== CHLRE_17g739550v5 – Uncharacterized protein, Chlamydomonas reinhardtii ==

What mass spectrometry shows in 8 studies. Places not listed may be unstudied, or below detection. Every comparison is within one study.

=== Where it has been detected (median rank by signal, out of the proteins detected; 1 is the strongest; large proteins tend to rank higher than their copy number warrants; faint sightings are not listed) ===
cultured cells | no. 1900 of 4400 (6 studies, 800 to 3100)

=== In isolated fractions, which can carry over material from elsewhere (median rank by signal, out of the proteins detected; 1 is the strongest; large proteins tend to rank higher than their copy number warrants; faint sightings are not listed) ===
thylakoids, BN-PAGE gel region | no. 240 of 820 (1 study)

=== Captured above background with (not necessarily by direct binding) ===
uL5c-HA pull-down vs untagged control, both at 25 °C, in anti-HA pull-downs of plastid ribosomes (uL5c-HA) from Chlamydomonas reinhardtii CC-1690 cells vs anti-HA pull-downs from Chlamydomonas reinhardtii CC-1690 cells without HA-tagged protein: quantified only in L5-HA 25C (n=3)
uL5c-HA pull-down vs untagged control, both after 180 min at 40 °C, in anti-HA pull-downs of plastid ribosomes (uL5c-HA) from Chlamydomonas reinhardtii CC-1690 cells vs anti-HA pull-downs from Chlamydomonas reinhardtii CC-1690 cells without HA-tagged protein: quantified only in L5-HA 180 min heat (n=3)